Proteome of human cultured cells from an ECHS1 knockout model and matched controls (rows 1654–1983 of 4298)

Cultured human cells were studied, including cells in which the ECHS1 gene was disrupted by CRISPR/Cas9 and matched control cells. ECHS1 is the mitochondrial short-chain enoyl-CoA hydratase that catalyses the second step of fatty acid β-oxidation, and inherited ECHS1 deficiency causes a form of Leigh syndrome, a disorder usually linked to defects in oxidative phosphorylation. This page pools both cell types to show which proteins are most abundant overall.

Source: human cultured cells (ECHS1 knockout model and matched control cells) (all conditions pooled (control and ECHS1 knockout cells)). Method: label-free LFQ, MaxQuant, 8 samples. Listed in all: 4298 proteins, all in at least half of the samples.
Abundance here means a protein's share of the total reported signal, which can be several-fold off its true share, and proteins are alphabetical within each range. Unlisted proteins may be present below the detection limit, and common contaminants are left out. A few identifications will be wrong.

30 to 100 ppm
ABCB10 – ATP-binding cassette sub-family B member 10, mitochondrial
ABCC1 – Multidrug resistance-associated protein 1
ABCC4 – ATP-binding cassette sub-family C member 4
ABCF1 – ATP-binding cassette sub-family F member 1
ABHD12 – Lysophosphatidylserine lipase ABHD12
ABHD14B – Putative protein-lysine deacylase ABHD14B
ACO1 – Cytoplasmic aconitate hydratase
ADAR – Double-stranded RNA-specific adenosine deaminase
AKR1A1 – Aldo-keto reductase family 1 member A1
ALDH9A1 – 4-trimethylaminobutyraldehyde dehydrogenase
ALG2 – Alpha-1,3/1,6-mannosyltransferase ALG2
AP2A2 – AP-2 complex subunit alpha-2
APOBEC3B – DNA dC->dU-editing enzyme APOBEC-3B
ARL6IP6 – ADP-ribosylation factor-like protein 6-interacting protein 6
ASNS – Asparagine synthetase [glutamine-hydrolyzing]
ATOX1 – Copper transport protein ATOX1
ATP6V1E1 – V-type proton ATPase subunit E 1
ATR – Serine/threonine-protein kinase ATR
BCAP29 – B-cell receptor-associated protein 29
BCCIP – BRCA2 and CDKN1A-interacting protein
BET1L – BET1-like protein
BOLA2 – BolA-like protein 2
BRD4 – Bromodomain-containing protein 4
BUD31 – Protein BUD31 homolog
CAPN2 – Calpain-2 catalytic subunit
CAT – Catalase
CAVIN3 – Caveolae-associated protein 3
CBFB – Core-binding factor subunit beta
CBX5 – Chromobox protein homolog 5
CD70 – CD70 antigen
CDC42SE2 – CDC42 small effector protein 2
CDK5RAP3 – CDK5 regulatory subunit-associated protein 3
CDKAL1 – Threonylcarbamoyladenosine tRNA methylthiotransferase
CDS2 – Phosphatidate cytidylyltransferase 2
CETN2 – Centrin-2
CGN – Cingulin
CHCHD10 – Coiled-coil-helix-coiled-coil-helix domain-containing protein 10, mitochondrial
CHMP4B – Charged multivesicular body protein 4b
CKAP5 – Cytoskeleton-associated protein 5
CLCC1 – Chloride channel CLIC-like protein 1
CLGN – Calmegin
CLN6 – Ceroid-lipofuscinosis neuronal protein 6
CMAS – N-acylneuraminate cytidylyltransferase
COASY – Bifunctional coenzyme A synthase
COL13A1 – Collagen alpha-1(XIII) chain
COPS3 – COP9 signalosome complex subunit 3
CORO1B – Coronin-1B
CPNE1 – Copine-1
CPSF6 – Cleavage and polyadenylation specificity factor subunit 6
CREB1 – Cyclic AMP-responsive element-binding protein 1
CSNK2B – Casein kinase II subunit beta
CSTF1 – Cleavage stimulation factor subunit 1
CTBP2 – C-terminal-binding protein 2
CTSC – Dipeptidyl peptidase 1
CTTN – Src substrate cortactin
CYBA – Cytochrome b-245 light chain
DCBLD2 – Discoidin, CUB and LCCL domain-containing protein 2
DDT/DDTL – D-dopachrome decarboxylase
DDX18 – ATP-dependent RNA helicase DDX18
DDX24 – ATP-dependent RNA helicase DDX24
DDX47 – Probable ATP-dependent RNA helicase DDX47
DDX52 – Probable ATP-dependent RNA helicase DDX52
DHRS3 – Short-chain dehydrogenase/reductase 3
DMAC2 – Distal membrane-arm assembly complex protein 2
DNAAF10 – Dynein axonemal assembly factor 10
DNAJA1 – DnaJ homolog subfamily A member 1
DNAJA2 – DnaJ homolog subfamily A member 2
DPYSL2 – Dihydropyrimidinase-related protein 2
EBP – 3-beta-hydroxysteroid-Delta(8),Delta(7)-isomerase
ECE1 – Endothelin-converting enzyme 1
ECHDC3 – Enoyl-CoA hydratase domain-containing protein 3, mitochondrial
EEA1 – Early endosome antigen 1
EIF1AX/EIF1AY – Eukaryotic translation initiation factor 1A, X-chromosomal
EIF3E – Eukaryotic translation initiation factor 3 subunit E
EIF3F – Eukaryotic translation initiation factor 3 subunit F
EIF3H – Eukaryotic translation initiation factor 3 subunit H
EIF3J – Eukaryotic translation initiation factor 3 subunit J
EIF4H – Eukaryotic translation initiation factor 4H
ELOB – Elongin-B
ELOC – Elongin-C
EMG1 – Ribosomal RNA small subunit methyltransferase NEP1
ENPP1 – Ectonucleotide pyrophosphatase/phosphodiesterase family member 1
EPB41 – Protein 4.1
ERI3 – ERI1 exoribonuclease 3
EXOSC5 – Exosome complex component RRP46
FAM98B – Protein FAM98B
FAR1 – Fatty acyl-CoA reductase 1
FASTKD2 – FAST kinase domain-containing protein 2, mitochondrial
FASTKD5 – FAST kinase domain-containing protein 5, mitochondrial
FDXR – NADPH:adrenodoxin oxidoreductase, mitochondrial
FKBP3 – Peptidyl-prolyl cis-trans isomerase FKBP3
FNDC3A – Fibronectin type-III domain-containing protein 3A
FOXK1 – Forkhead box protein K1
FOXRED1 – FAD-dependent oxidoreductase domain-containing protein 1
FTL – Ferritin light chain
FTSJ3 – pre-rRNA 2'-O-ribose RNA methyltransferase FTSJ3
FXN – Frataxin, mitochondrial
GABPA – GA-binding protein alpha chain
GALNT2 – Polypeptide N-acetylgalactosaminyltransferase 2
GATAD2B – Transcriptional repressor p66-beta
GJA1 – Gap junction alpha-1 protein
GNAI1 – Guanine nucleotide-binding protein G(i) subunit alpha-1
GNL3 – Guanine nucleotide-binding protein-like 3
GNPDA1 – Glucosamine-6-phosphate deaminase 1
GOLIM4 – Golgi integral membrane protein 4
GOLPH3 – Golgi phosphoprotein 3
GOT1 – Aspartate aminotransferase, cytoplasmic
GPAM – Glycerol-3-phosphate acyltransferase 1, mitochondrial
GPR89A/GPR89B – Golgi pH regulator A
GPX4 – Phospholipid hydroperoxide glutathione peroxidase GPX4
GPX7 – Glutathione peroxidase 7
GRAMD1B – Protein Aster-B
GRPEL2 – GrpE protein homolog 2, mitochondrial
GSK3B – Glycogen synthase kinase-3 beta
GTPBP4 – GTP-binding protein 4
HARS1 – Histidine--tRNA ligase, cytoplasmic
HEATR1 – HEAT repeat-containing protein 1
HEXA – Beta-hexosaminidase subunit alpha
HIBADH – 3-hydroxyisobutyrate dehydrogenase, mitochondrial
HIBCH – 3-hydroxyisobutyryl-CoA hydrolase, mitochondrial
HINT1 – Adenosine 5'-monophosphoramidase HINT1
HMGCL – Hydroxymethylglutaryl-CoA lyase, mitochondrial
HPRT1 – Hypoxanthine-guanine phosphoribosyltransferase
HS2ST1 – Heparan sulfate 2-O-sulfotransferase 1
HSD17B7 – 3-keto-steroid reductase/17-beta-hydroxysteroid dehydrogenase 7
HSPA1A/HSPA1B – Heat shock 70 kDa protein 1A
HSPH1 – Heat shock protein 105 kDa
IDI1 – Isopentenyl-diphosphate Delta-isomerase 1
IGF2R – Cation-independent mannose-6-phosphate receptor
ILK – Scaffold protein ILK
IRF2BP1 – Interferon regulatory factor 2-binding protein 1
ITGA6 – Integrin alpha-6
ITPR3 – Inositol 1,4,5-trisphosphate-gated calcium channel ITPR3
JUP – Junction plakoglobin
KDM1A – Lysine-specific histone demethylase 1A
KIAA1191 – Putative monooxygenase p33MONOX
KIF2A – Kinesin-like protein KIF2A
KIF2C – Kinesin-like protein KIF2C
KPNA3 – Importin subunit alpha-4
KRT18 – Keratin, type I cytoskeletal 18
LAMC1 – Laminin subunit gamma-1
LAMTOR3 – Ragulator complex protein LAMTOR3
LARS1 – Leucine--tRNA ligase, cytoplasmic
LDLR – Low-density lipoprotein receptor
LEMD2 – LEM domain-containing protein 2
LGMN – Legumain
LNPEP – Leucyl-cystinyl aminopeptidase
LRRC47 – Leucine-rich repeat-containing protein 47
LYAR – Cell growth-regulating nucleolar protein
MACF1 – Microtubule-actin cross-linking factor 1, isoforms 1/2/3/4/5
MAP4K4 – Mitogen-activated protein kinase kinase kinase kinase 4
MBNL1/MBNL2 – Muscleblind-like protein 1
MCAT – Malonyl-CoA-acyl carrier protein transacylase, mitochondrial
MCL1 – Induced myeloid leukemia cell differentiation protein Mcl-1
MCM3 – DNA replication licensing factor MCM3
MCM3AP – Germinal-center associated nuclear protein
MCM5 – DNA replication licensing factor MCM5
METAP1 – Methionine aminopeptidase 1
MGAT2 – Alpha-1,6-mannosyl-glycoprotein 2-beta-N-acetylglucosaminyltransferase
MIA2 – Melanoma inhibitory activity protein 2
MIA3 – Transport and Golgi organization protein 1 homolog
MICU1 – Calcium uptake protein 1, mitochondrial
MPZL1 – Myelin protein zero-like protein 1
MRM3 – rRNA methyltransferase 3, mitochondrial
MRPL20 – Large ribosomal subunit protein bL20m
MRPL27 – Large ribosomal subunit protein bL27m
MRPS10 – Small ribosomal subunit protein uS10m
MRPS14 – Small ribosomal subunit protein uS14m
MRPS15 – Small ribosomal subunit protein uS15m
MRPS18C – Small ribosomal subunit protein bS18m
MRPS2 – Small ribosomal subunit protein uS2m
MTA2 – Metastasis-associated protein MTA2
MYL1/MYL3 – Myosin light chain 1/3, skeletal muscle isoform
NAA10 – N-alpha-acetyltransferase 10
NAA50 – N-alpha-acetyltransferase 50
NAP1L4 – Nucleosome assembly protein 1-like 4
NARS2 – Asparaginyl-tRNA synthetase
NAT10 – RNA cytidine acetyltransferase
NBAS – NBAS subunit of NRZ tethering complex
NCAM1 – Neural cell adhesion molecule 1
NCKAP1 – Nck-associated protein 1
NCSTN – Nicastrin
NEDD4 – E3 ubiquitin-protein ligase NEDD4
NEDD8 – Ubiquitin-like protein NEDD8
NEK9 – Serine/threonine-protein kinase Nek9
NMES1 – Normal mucosa of esophagus-specific gene 1 protein
NMT1 – Glycylpeptide N-tetradecanoyltransferase 1
NPLOC4 – Nuclear protein localization protein 4 homolog
NRM – Nurim
NUCB1 – Nucleobindin-1
NUCB2 – Nucleobindin-2
NUP160 – Nuclear pore complex protein Nup160
NUP214 – Nuclear pore complex protein Nup214
NUP88 – Nuclear pore complex protein Nup88
ORMDL1 – ORM1-like protein 1
OVCA2 – Esterase OVCA2
PAFAH1B1 – Platelet-activating factor acetylhydrolase IB subunit beta
PARS2 – Probable proline--tRNA ligase, mitochondrial
PCCA – Propionyl-CoA carboxylase alpha chain, mitochondrial
PDAP1 – 28 kDa heat- and acid-stable phosphoprotein
PDE12 – 2',5'-phosphodiesterase 12
PDF – Peptide deformylase, mitochondrial
PDPR – Pyruvate dehydrogenase phosphatase regulatory subunit, mitochondrial
PDS5A – Sister chromatid cohesion protein PDS5 homolog A
PFAS – Phosphoribosylformylglycinamidine synthase
PFKM – ATP-dependent 6-phosphofructokinase, muscle type
PHF5A – PHD finger-like domain-containing protein 5A
PIGS – GPI-anchor transamidase component PIGS
PIGT – GPI-anchor transamidase component PIGT
PLOD2 – Procollagen-lysine,2-oxoglutarate 5-dioxygenase 2
PLS3 – Plastin-3
POGZ – Pogo transposable element with ZNF domain
POLG – DNA polymerase subunit gamma-1
POLG2 – DNA polymerase subunit gamma-2
POLR2A – DNA-directed RNA polymerase II subunit RPB1
POLR2B – DNA-directed RNA polymerase II subunit RPB2
POLR2H – DNA-directed RNA polymerases I, II, and III subunit RPABC3
POMK – Protein O-mannose kinase
POU2F1 – POU domain, class 2, transcription factor 1
PRPF40A – Pre-mRNA-processing factor 40 homolog A
PSAP – Prosaposin
PSMA1 – Proteasome subunit alpha type-1
PSMA3 – Proteasome subunit alpha type-3
PSMA6 – Proteasome subunit alpha type-6
PSMB4 – Proteasome subunit beta type-4
PSMD1 – 26S proteasome non-ATPase regulatory subunit 1
PSMD13 – 26S proteasome non-ATPase regulatory subunit 13
PSMD4 – 26S proteasome non-ATPase regulatory subunit 4
PSME1 – Proteasome activator complex subunit 1
PSME3 – Proteasome activator complex subunit 3
PTGFRN – Prostaglandin F2 receptor negative regulator
PTGR3 – Prostaglandin reductase 3
PTK7 – Inactive tyrosine-protein kinase 7
PURA – Transcriptional activator protein Pur-alpha
PWP2 – Periodic tryptophan protein 2 homolog
QDPR – Dihydropteridine reductase
QSOX2 – Sulfhydryl oxidase 2
RAB23 – Ras-related protein Rab-23
RAB32 – Ras-related protein Rab-32
RAB34 – Ras-related protein Rab-34
RABL3 – Rab-like protein 3
RAD21 – Double-strand-break repair protein rad21 homolog
RAI14 – Ankycorbin
RBM25 – RNA-binding protein 25
RCC1L – RCC1-like G exchanging factor-like protein
RDH10 – Retinol dehydrogenase 10
RFC4 – Replication factor C subunit 4
RFT1 – Man(5)GlcNAc(2)-PP-dolichol translocation protein RFT1
RIOX2 – Ribosomal oxygenase 2
RMC1 – Regulator of MON1-CCZ1 complex
RPA2 – Replication protein A 32 kDa subunit
RPRD1B – Regulation of nuclear pre-mRNA domain-containing protein 1B
RPS19BP1 – Active regulator of SIRT1
RRS1 – Ribosome biogenesis regulatory protein homolog
RTN4IP1 – NAD(P)H oxidoreductase RTN4IP1, mitochondrial
SARS1 – Serine--tRNA ligase, cytoplasmic
SCRN1 – Secernin-1
SDF4 – 45 kDa calcium-binding protein
SEC11C – Signal peptidase complex catalytic subunit SEC11C
SEC24C – Protein transport protein Sec24C
SELENOI – Ethanolaminephosphotransferase 1
SEMA7A – Semaphorin-7A
SEPTIN9 – Septin-9
SERPINB6 – Serpin B6
SGTA – Small glutamine-rich tetratricopeptide repeat-containing protein alpha
SKP1 – S-phase kinase-associated protein 1
SLC16A3 – Monocarboxylate transporter 4
SLC1A4 – Neutral amino acid transporter A
SLC25A20 – Mitochondrial carnitine/acylcarnitine carrier protein
SLC25A36 – Solute carrier family 25 member 36
SLC27A4 – Long-chain fatty acid transport protein 4
SLC29A1 – Equilibrative nucleoside transporter 1
SLC2A3 – Solute carrier family 2, facilitated glucose transporter member 3
SLC38A1 – Sodium-coupled neutral amino acid symporter 1
SLTM – SAFB-like transcription modulator
SMAD1/SMAD5 – Mothers against decapentaplegic homolog 1
SMAD3/SMAD2 – Mothers against decapentaplegic homolog 3
SMARCB1 – SWI/SNF-related matrix-associated actin-dependent regulator of chromatin subfamily B member 1
SMARCD1 – SWI/SNF-related matrix-associated actin-dependent regulator of chromatin subfamily D member 1
SMDT1 – Essential MCU regulator, mitochondrial
SMIM12 – Small integral membrane protein 12
SMIM20 – Small integral membrane protein 20
SMNDC1 – Survival of motor neuron-related-splicing factor 30
SNW1 – SNW domain-containing protein 1
SNX27 – Sorting nexin-27
SPR – Sepiapterin reductase
SQSTM1 – Sequestosome-1
SRSF2 – Serine/arginine-rich splicing factor 2
STEAP3 – Metalloreductase STEAP3
STIM1 – Stromal interaction molecule 1
STK26 – Serine/threonine-protein kinase 26
STRN3 – Striatin-3
STX12 – Syntaxin-12
STX18 – Syntaxin-18
STX8 – Syntaxin-8
TALDO1 – Transaldolase
TAP1 – Antigen peptide transporter 1
TBL3 – Transducin beta-like protein 3
TDRKH – Tudor and KH domain-containing protein
TFPI2 – Tissue factor pathway inhibitor 2
THNSL1 – Threonine synthase-like 1
THOC2 – THO complex subunit 2
THOC3 – THO complex subunit 3
TIMM9 – Mitochondrial import inner membrane translocase subunit Tim9
TIMP1 – Metalloproteinase inhibitor 1
TMEM41A – Transmembrane protein 41A
TMEM97 – Sigma intracellular receptor 2
TMTC3 – Protein O-mannosyl-transferase TMTC3
TNFRSF10B – Tumor necrosis factor receptor superfamily member 10B
TRA2A – Transformer-2 protein homolog alpha
TRNT1 – CCA tRNA nucleotidyltransferase 1, mitochondrial
TXNDC17 – Thioredoxin domain-containing protein 17
UBAC2 – Ubiquitin-associated domain-containing protein 2
UBP1 – Upstream-binding protein 1
UBQLN1 – Ubiquilin-1
UBXN4 – UBX domain-containing protein 4
UPF1 – Regulator of nonsense transcripts 1
UTP3 – Something about silencing protein 10
UTRN – Utrophin
VMA21 – Vacuolar ATPase assembly integral membrane protein VMA21
VPS72 – Vacuolar protein sorting-associated protein 72 homolog
WDR5 – WD repeat-containing protein 5
WDR75 – WD repeat-containing protein 75
WDR77 – Methylosome protein WDR77
WDR82 – WD repeat-containing protein 82
YIPF3 – Protein YIPF3
YIPF5 – Protein YIPF5
YTHDF3 – YTH domain-containing family protein 3
ZFPL1 – Zinc finger protein-like 1
ZYX – Zyxin